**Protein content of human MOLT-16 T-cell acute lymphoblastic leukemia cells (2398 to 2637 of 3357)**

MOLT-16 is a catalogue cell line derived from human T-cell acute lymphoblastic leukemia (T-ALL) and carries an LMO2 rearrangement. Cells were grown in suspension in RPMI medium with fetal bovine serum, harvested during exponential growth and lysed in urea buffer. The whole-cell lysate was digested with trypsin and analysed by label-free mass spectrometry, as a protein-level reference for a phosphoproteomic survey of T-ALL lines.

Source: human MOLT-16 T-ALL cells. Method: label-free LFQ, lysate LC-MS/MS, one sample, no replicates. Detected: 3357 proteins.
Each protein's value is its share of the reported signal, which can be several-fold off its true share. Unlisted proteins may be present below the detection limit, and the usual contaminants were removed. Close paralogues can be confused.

DNA-directed RNA polymerase II subunit RPB9 (POLR2I) [P36954]: 18 ppm; Protein RER1 (RER1) [O15258]: 18 ppm; Cancer-related nucleoside-triphosphatase (NTPCR) [Q9BSD7]: 18 ppm; Thymocyte selection-associated high mobility group box protein TOX (TOX/TOX2/TOX3) [O94900]: 18 ppm; 7-dehydrocholesterol reductase (DHCR7) [Q9UBM7]: 18 ppm; ADP-ribosyl cyclase/cyclic ADP-ribose hydrolase 1 (CD38) [P28907]: 18 ppm; Prolyl 3-hydroxylase OGFOD1 (OGFOD1) [Q8N543]: 18 ppm; Equilibrative nucleobase transporter 1 (SLC43A3) [Q8NBI5]: 18 ppm; Selenocysteine-specific elongation factor (EEFSEC) [P57772]: 18 ppm; Immunity-related GTPase family Q protein (IRGQ) [Q8WZA9]: 18 ppm; Adaptin ear-binding coat-associated protein 2 (NECAP2) [Q9NVZ3]: 18 ppm; Zinc finger CCCH-type with G patch domain-containing protein (ZGPAT) [Q8N5A5]: 18 ppm; DNA polymerase alpha subunit B (POLA2) [Q14181]: 18 ppm; Tetratricopeptide repeat protein 39C (TTC39C) [Q8N584]: 18 ppm; Semaphorin-4A (SEMA4A) [Q9H3S1]: 18 ppm; WD repeat-containing protein 26 (WDR26) [Q9H7D7]: 18 ppm; 2'-5'-oligoadenylate synthase 3 (OAS3) [Q9Y6K5]: 18 ppm; Nuclear receptor corepressor 1 (NCOR1) [O75376]: 18 ppm; RalBP1-associated Eps domain-containing protein 1 (REPS1/REPS2) [Q96D71]: 18 ppm; Protein SCAF11 (SCAF11) [Q99590]: 18 ppm; Ataxin-2 (ATXN2) [Q99700]: 18 ppm; COMM domain-containing protein 8 (COMMD8) [Q9NX08]: 18 ppm.
Regulator of G-protein signaling 10 (RGS10) [O43665]: 18 ppm; Glutathione S-transferase 3, mitochondrial (MGST3) [O14880]: 18 ppm; ATP synthase F(0) complex subunit 8 (MT-ATP8) [P03928]: 18 ppm; Protein phosphatase methylesterase 1 (PPME1) [Q9Y570]: 17 ppm; Methyl-CpG-binding domain protein 3 (MBD3) [O95983]: 17 ppm; Prolyl 3-hydroxylase 1 (P3H1) [Q32P28]: 17 ppm; Serine/threonine-protein phosphatase 2A 56 kDa regulatory subunit gamma isoform (PPP2R5C) [Q13362]: 17 ppm; Gasdermin-D (GSDMD) [P57764]: 17 ppm; Caspase-7 (CASP7) [P55210]: 17 ppm; Transmembrane protein 214 (TMEM214) [Q6NUQ4]: 17 ppm; Secretory carrier-associated membrane protein 1 (SCAMP1) [O15126]: 17 ppm; Elongator complex protein 2 (ELP2) [Q6IA86]: 17 ppm; Telomere length regulation protein TEL2 homolog (TELO2) [Q9Y4R8]: 17 ppm; Phosphoinositide 3-kinase regulatory subunit 4 (PIK3R4) [Q99570]: 17 ppm; RNA-binding protein PNO1 (PNO1) [Q9NRX1]: 17 ppm; Thioredoxin-related transmembrane protein 2 (TMX2) [Q9Y320]: 17 ppm; General transcription factor 3C polypeptide 5 (GTF3C5) [Q9Y5Q8]: 17 ppm; Cyclin-G-associated kinase (GAK) [O14976]: 17 ppm; Serine--tRNA ligase, mitochondrial (SARS2) [Q9NP81]: 17 ppm; Pyruvate carboxylase, mitochondrial (PC) [P11498]: 17 ppm; Pyruvate dehydrogenase protein X component, mitochondrial (PDHX) [O00330]: 17 ppm; DNA-binding protein SATB1 (SATB1/SATB2) [Q01826]: 17 ppm.
Armadillo repeat-containing protein 8 (ARMC8) [Q8IUR7]: 17 ppm; Vacuolar protein sorting-associated protein 33A (VPS33A) [Q96AX1]: 17 ppm; Protein Hikeshi (HIKESHI) [Q53FT3]: 17 ppm; Nucleolar protein 16 (NOP16) [Q9Y3C1]: 17 ppm; Myeloid differentiation primary response protein MyD88 (MYD88) [Q99836]: 17 ppm; Neuroplastin (NPTN) [Q9Y639]: 17 ppm; Erlin-1 (ERLIN1) [O75477]: 17 ppm; Arginine/serine-rich coiled-coil protein 2 (RSRC2) [Q7L4I2]: 17 ppm; Actin-binding protein WASF2 (WASF2) [Q9Y6W5]: 17 ppm; Transducin beta-like protein 2 (TBL2) [Q9Y4P3]: 17 ppm; Ribosome biogenesis protein NSA2 homolog (NSA2) [O95478]: 17 ppm; Large ribosomal subunit protein uL22m (MRPL22) [Q9NWU5]: 17 ppm; Sorting nexin-12 (SNX12) [Q9UMY4]: 17 ppm; Breakpoint cluster region protein (BCR) [P11274]: 17 ppm; DNA repair protein XRCC4 (XRCC4) [Q13426]: 17 ppm; Cell division cycle-associated protein 7 (CDCA7) [Q9BWT1]: 17 ppm; Ribosome biogenesis protein NOP53 (NOP53) [Q9NZM5]: 17 ppm; Cytosolic purine 5'-nucleotidase (NT5C2) [P49902]: 17 ppm; Guanine nucleotide-exchange factor SEC12 (PREB) [Q9HCU5]: 17 ppm; Queuine tRNA-ribosyltransferase catalytic subunit 1 (QTRT1) [Q9BXR0]: 17 ppm; cAMP-dependent protein kinase type II-alpha regulatory subunit (PRKAR2A) [P13861]: 17 ppm; Raftlin (RFTN1) [Q14699]: 17 ppm.
Holocytochrome c-type synthase (HCCS) [P53701]: 17 ppm; Methylcrotonoyl-CoA carboxylase subunit alpha, mitochondrial (MCCC1) [Q96RQ3]: 17 ppm; NADH dehydrogenase [ubiquinone] 1 alpha subcomplex subunit 2 (NDUFA2) [O43678]: 17 ppm; Putative divalent cation/proton antiporter TMEM165 (TMEM165) [Q9HC07]: 17 ppm; Putative lipid scramblase CLPTM1 (CLPTM1) [O96005]: 17 ppm; KH domain-containing RNA-binding protein QKI (QKI) [Q96PU8]: 17 ppm; Dual specificity mitogen-activated protein kinase kinase 4 (MAP2K4) [P45985]: 17 ppm; Ras-related protein Rab-5A (RAB5A) [P20339]: 16 ppm; Sperm-associated antigen 7 (SPAG7) [O75391]: 16 ppm; Serine/threonine-protein kinase Chk1 (CHEK1) [O14757]: 16 ppm; E3 ubiquitin-protein ligase TRIM22 (TRIM22) [Q8IYM9]: 16 ppm; General transcription factor 3C polypeptide 3 (GTF3C3) [Q9Y5Q9]: 16 ppm; CCR4-NOT transcription complex subunit 2 (CNOT2) [Q9NZN8]: 16 ppm; Peroxisomal biogenesis factor 19 (PEX19) [P40855]: 16 ppm; Testis-expressed protein 10 (TEX10) [Q9NXF1]: 16 ppm; Probable ATP-dependent RNA helicase DDX10 (DDX10) [Q13206]: 16 ppm; Branched-chain-amino-acid aminotransferase, cytosolic (BCAT1) [P54687]: 16 ppm; RNA polymerase II subunit A C-terminal domain phosphatase SSU72 (SSU72) [Q9NP77]: 16 ppm; DNA dC->dU-editing enzyme APOBEC-3D (APOBEC3D) [Q96AK3]: 16 ppm; NADH dehydrogenase [ubiquinone] iron-sulfur protein 8, mitochondrial (NDUFS8) [O00217]: 16 ppm; YTH domain-containing family protein 1 (YTHDF1) [Q9BYJ9]: 16 ppm; Ribosomal protein eS27-like (RPS27L) [Q71UM5]: 16 ppm.
Protein strawberry notch homolog 1 (SBNO1/SBNO2) [A3KN83]: 16 ppm; COX assembly mitochondrial protein homolog (CMC1) [Q7Z7K0]: 16 ppm; tRNA (34-2'-O)-methyltransferase regulator WDR6 (WDR6) [Q9NNW5]: 16 ppm; Stromal membrane-associated protein 1 (SMAP1) [Q8IYB5]: 16 ppm; Protein pelota homolog (PELO) [Q9BRX2]: 16 ppm; Glucosamine-6-phosphate deaminase 1 (GNPDA1) [P46926]: 16 ppm; SRSF protein kinase 2 (SRPK2) [P78362]: 16 ppm; D-beta-hydroxybutyrate dehydrogenase, mitochondrial (BDH1) [Q02338]: 16 ppm; Bromodomain-containing protein 2 (BRD2) [P25440]: 16 ppm; T cell receptor alpha chain constant (TRAC) [P01848]: 16 ppm; Glucose 1,6-bisphosphate synthase (PGM2L1) [Q6PCE3]: 16 ppm; Nucleolar and spindle-associated protein 1 (NUSAP1) [Q9BXS6]: 16 ppm; Fragile X messenger ribonucleoprotein 1 (FMR1) [Q06787]: 16 ppm; Serine/threonine-protein kinase PLK1 (PLK1) [P53350]: 16 ppm; [Pyruvate dehydrogenase [acetyl-transferring]]-phosphatase 1, mitochondrial (PDP1) [Q9P0J1]: 16 ppm; Serine/threonine-protein phosphatase 2A 56 kDa regulatory subunit epsilon isoform (PPP2R5E/PPP2R5B) [Q16537]: 16 ppm; 28S rRNA (cytosine-C(5))-methyltransferase (NSUN5/NSUN5P2/NSUN5P1) [Q96P11]: 16 ppm; Coiled-coil domain-containing protein 6 (CCDC6) [Q16204]: 16 ppm; Nucleolar protein 10 (NOL10) [Q9BSC4]: 16 ppm; NF-kappa-B-repressing factor (NKRF) [O15226]: 16 ppm; Phosphatase and actin regulator 4 (PHACTR4) [Q8IZ21]: 16 ppm; Mitochondrial Rho GTPase 2 (RHOT2) [Q8IXI1]: 16 ppm.
Serine/threonine-protein kinase RIO1 (RIOK1) [Q9BRS2]: 16 ppm; Dipeptidyl peptidase 2 (DPP7) [Q9UHL4]: 16 ppm; G-patch domain and KOW motifs-containing protein (GPKOW) [Q92917]: 16 ppm; Heat shock factor-binding protein 1 (HSBP1) [O75506]: 16 ppm; Protein PAXX (PAXX) [Q9BUH6]: 16 ppm; Polycomb complex protein BMI-1 (BMI1/PCGF2) [P35226]: 16 ppm; Coiled-coil domain-containing protein 86 (CCDC86) [Q9H6F5]: 16 ppm; Regulation of nuclear pre-mRNA domain-containing protein 1A (RPRD1A) [Q96P16]: 16 ppm; Deoxyribonuclease-2-alpha (DNASE2) [O00115]: 16 ppm; Equilibrative nucleoside transporter 1 (SLC29A1) [Q99808]: 16 ppm; La-related protein 7 (LARP7) [Q4G0J3]: 16 ppm; Ras-related protein Ral-B (RALB) [P11234]: 16 ppm; Sortilin (SORT1) [Q99523]: 16 ppm; ARF GTPase-activating protein GIT2 (GIT2) [Q14161]: 16 ppm; Ankyrin repeat and MYND domain-containing protein 2 (ANKMY2) [Q8IV38]: 16 ppm; Tetratricopeptide repeat protein 9C (TTC9C) [Q8N5M4]: 16 ppm; Gelsolin (GSN) [P06396]: 16 ppm; Histone-lysine N-methyltransferase EHMT2 (EHMT2) [Q96KQ7]: 16 ppm; FYVE, RhoGEF and PH domain-containing protein 3 (FGD3) [Q5JSP0]: 16 ppm; KIF-binding protein (KIFBP) [Q96EK5]: 16 ppm; Cytochrome c oxidase assembly factor 7 (COA7) [Q96BR5]: 16 ppm; Serine/threonine-protein kinase Nek7 (NEK7/NEK6) [Q8TDX7]: 16 ppm.
U3 small nucleolar RNA-associated protein 6 homolog (UTP6) [Q9NYH9]: 16 ppm; Methyl-CpG-binding domain protein 2 (MBD2) [Q9UBB5]: 15 ppm; Charged multivesicular body protein 2a (CHMP2A) [O43633]: 15 ppm; TGF-beta-activated kinase 1 and MAP3K7-binding protein 1 (TAB1) [Q15750]: 15 ppm; Large subunit GTPase 1 homolog (LSG1) [Q9H089]: 15 ppm; Guanine nucleotide-binding protein-like 3-like protein (GNL3L) [Q9NVN8]: 15 ppm; E3 UFM1-protein ligase 1 (UFL1) [O94874]: 15 ppm; Protein transport protein Sec24A (SEC24A) [O95486]: 15 ppm; Phosphorylated adapter RNA export protein (PHAX) [Q9H814]: 15 ppm; Cytokine receptor-like factor 3 (CRLF3) [Q8IUI8]: 15 ppm; RRP15-like protein (RRP15) [Q9Y3B9]: 15 ppm; Glutamine-dependent NAD(+) synthetase (NADSYN1) [Q6IA69]: 15 ppm; Ribosome quality control complex subunit TCF25 (TCF25) [Q9BQ70]: 15 ppm; Golgi to ER traffic protein 4 homolog (GET4) [Q7L5D6]: 15 ppm; U4/U6.U5 small nuclear ribonucleoprotein 27 kDa protein (SNRNP27) [Q8WVK2]: 15 ppm; Ceramide transfer protein (CERT1) [Q9Y5P4]: 15 ppm; Large ribosomal subunit protein bL9m (MRPL9) [Q9BYD2]: 15 ppm; Death-inducer obliterator 1 (DIDO1) [Q9BTC0]: 15 ppm; E3 ubiquitin-protein ligase Itchy homolog (ITCH/WWP1) [Q96J02]: 15 ppm; LIM domain-containing protein 1 (LIMD1) [Q9UGP4]: 15 ppm; Eukaryotic translation initiation factor 4E type 2 (EIF4E2) [O60573]: 15 ppm; G patch domain-containing protein 4 (GPATCH4) [Q5T3I0]: 15 ppm.
Copper homeostasis protein cutC homolog (CUTC) [Q9NTM9]: 15 ppm; Coiled-coil domain-containing protein 43 (CCDC43) [Q96MW1]: 15 ppm; Nipped-B-like protein (NIPBL) [Q6KC79]: 15 ppm; ATP-dependent RNA helicase DHX29 (DHX29) [Q7Z478]: 15 ppm; Protein arginine N-methyltransferase 3 (PRMT3) [O60678]: 15 ppm; Protein argonaute-2 (AGO2) [Q9UKV8]: 15 ppm; La-related protein 4B (LARP4B) [Q92615]: 15 ppm; Engulfment and cell motility protein 2 (ELMO2) [Q96JJ3]: 15 ppm; Serine/threonine-protein kinase D2 (PRKD2/PRKD1/CDKL1/…) [Q9BZL6]: 15 ppm; Set1/Ash2 histone methyltransferase complex subunit ASH2 (ASH2L) [Q9UBL3]: 15 ppm; Zinc finger protein 638 (ZNF638) [Q14966]: 15 ppm; THO complex subunit 7 (THOC7) [Q6I9Y2]: 15 ppm; Nucleolar pre-ribosomal-associated protein 1 (URB1) [O60287]: 15 ppm; Leucine--tRNA ligase, mitochondrial (LARS2) [Q15031]: 15 ppm; Small ribosomal subunit protein uS2m (MRPS2) [Q9Y399]: 15 ppm; Cytosolic beta-glucosidase (GBA3) [Q9H227]: 15 ppm; Nucleolar protein 9 (NOP9) [Q86U38]: 15 ppm; DNA/RNA-binding protein KIN17 (KIN) [O60870]: 15 ppm; Calcium-transporting ATPase type 2C member 1 (ATP2C1) [P98194]: 15 ppm; Mothers against decapentaplegic homolog 3 (SMAD3) [P84022]: 15 ppm; SCY1-like protein 2 (SCYL2) [Q6P3W7]: 15 ppm; Rabankyrin-5 (ANKFY1) [Q9P2R3]: 15 ppm.
RNA polymerase II subunit A C-terminal domain phosphatase (CTDP1) [Q9Y5B0]: 15 ppm; DNA replication complex GINS protein SLD5 (GINS4) [Q9BRT9]: 15 ppm; NADH dehydrogenase [ubiquinone] 1 alpha subcomplex assembly factor 2 (NDUFAF2) [Q8N183]: 15 ppm; G2/mitotic-specific cyclin-B1 (CCNB1) [P14635]: 15 ppm; Proteasome maturation protein (POMP) [Q9Y244]: 15 ppm; Oxysterol-binding protein-related protein 3 (OSBPL3) [Q9H4L5]: 15 ppm; Aurora kinase B (AURKB) [Q96GD4]: 15 ppm; Mitotic spindle assembly checkpoint protein MAD1 (MAD1L1) [Q9Y6D9]: 15 ppm; Small ribosomal subunit protein mS25 (MRPS25) [P82663]: 15 ppm; Exocyst complex component 7 (EXOC7) [Q9UPT5]: 15 ppm; Mitochondrial antiviral-signaling protein (MAVS) [Q7Z434]: 15 ppm; Nuclear cap-binding protein subunit 3 (NCBP3) [Q53F19]: 15 ppm; Histone-lysine N-methyltransferase NSD2 (NSD2) [O96028]: 15 ppm; Phospholipid phosphatase 1 (PLPP1) [O14494]: 15 ppm; Pleckstrin homology-like domain family B member 2 (PHLDB2) [Q86SQ0]: 15 ppm; Phosphomevalonate kinase (PMVK) [Q15126]: 15 ppm; Activating signal cointegrator 1 complex subunit 2 (ASCC2) [Q9H1I8]: 15 ppm; Peptidyl-prolyl cis-trans isomerase FKBP11 (FKBP11) [Q9NYL4]: 15 ppm; Vacuolar protein-sorting-associated protein 25 (VPS25) [Q9BRG1]: 15 ppm; Mitochondrial import receptor subunit TOM5 homolog (TOMM5) [Q8N4H5]: 15 ppm; Mitochondrial glutamate carrier 1 (SLC25A22/SLC25A18) [Q9H936]: 15 ppm; Protein SDA1 homolog (SDAD1) [Q9NVU7]: 14 ppm.
NADH dehydrogenase [ubiquinone] 1 beta subcomplex subunit 11, mitochondrial (NDUFB11) [Q9NX14]: 14 ppm; Rho GTPase-activating protein 17 (ARHGAP17) [Q68EM7]: 14 ppm; NF-kappa-B essential modulator (IKBKG) [Q9Y6K9]: 14 ppm; RNA-binding protein 34 (RBM34) [P42696]: 14 ppm; Diphosphoinositol polyphosphate phosphohydrolase 2 (NUDT4) [Q9NZJ9]: 14 ppm; 2'-5'-oligoadenylate synthase 2 (OAS2) [P29728]: 14 ppm; Prostaglandin E synthase 2 (PTGES2) [Q9H7Z7]: 14 ppm; Kinesin-like protein KIF20A (KIF20A) [O95235]: 14 ppm; Unconventional myosin-If (MYO1F) [O00160]: 14 ppm; Striatin-3 (STRN3) [Q13033]: 14 ppm; Mediator of RNA polymerase II transcription subunit 20 (MED20) [Q9H944]: 14 ppm; Proto-oncogene c-Rel (REL) [Q04864]: 14 ppm; E3 ubiquitin-protein ligase RNF113A (RNF113A/RNF113B) [O15541]: 14 ppm; Cytochrome c oxidase assembly factor 6 homolog (COA6) [Q5JTJ3]: 14 ppm; TBC1 domain family member 5 (TBC1D5) [Q92609]: 14 ppm; Band 4.1-like protein 2 (EPB41L2) [O43491]: 14 ppm; Ribonuclease P protein subunit p30 (RPP30) [P78346]: 14 ppm; Retinoblastoma-binding protein 5 (RBBP5) [Q15291]: 14 ppm; Acyl-coenzyme A thioesterase 9, mitochondrial (ACOT9) [Q9Y305]: 14 ppm; Lysosomal Pro-X carboxypeptidase (PRCP) [P42785]: 14 ppm; Nuclear receptor 2C2-associated protein (NR2C2AP) [Q86WQ0]: 14 ppm; Rac GTPase-activating protein 1 (RACGAP1) [Q9H0H5]: 14 ppm.
Dihydroorotate dehydrogenase (quinone), mitochondrial (DHODH) [Q02127]: 14 ppm; UDP-N-acetylhexosamine pyrophosphorylase (UAP1) [Q16222]: 14 ppm; Serine/threonine-protein phosphatase 1 regulatory subunit 10 (PPP1R10) [Q96QC0]: 14 ppm; Nuclear factor of activated T-cells, cytoplasmic 2 (NFATC2) [Q13469]: 14 ppm; Lipoamide acyltransferase component of branched-chain alpha-keto acid dehydrogenase complex, mitochondrial (DBT) [P11182]: 14 ppm; Protein furry homolog-like (FRYL) [O94915]: 14 ppm; Metal-response element-binding transcription factor 2 (MTF2) [Q9Y483]: 14 ppm; Protein max (MAX) [P61244]: 14 ppm; Acidic fibroblast growth factor intracellular-binding protein (FIBP) [O43427]: 14 ppm; Leucine-rich repeat and calponin homology domain-containing protein 4 (LRCH4) [O75427]: 14 ppm; GDP-fucose protein O-fucosyltransferase 1 (POFUT1) [Q9H488]: 14 ppm; DNA replication complex GINS protein PSF1 (GINS1) [Q14691]: 14 ppm; Insulin-like growth factor-binding protein 2 (IGFBP2) [P18065]: 14 ppm; G patch domain-containing protein 8 (GPATCH8/ZNF804A/ZNF804B) [Q9UKJ3]: 14 ppm; Tuftelin-interacting protein 11 (TFIP11) [Q9UBB9]: 14 ppm; Peptidylprolyl isomerase domain and WD repeat-containing protein 1 (PPWD1) [Q96BP3]: 14 ppm; Ubiquitin carboxyl-terminal hydrolase 13 (USP13) [Q92995]: 14 ppm; Protein kinase C theta type (PRKCQ) [Q04759]: 14 ppm; Superkiller complex protein 2 (SKIC2) [Q15477]: 14 ppm; E3 ubiquitin-protein transferase RMND5A (RMND5A) [Q9H871]: 14 ppm.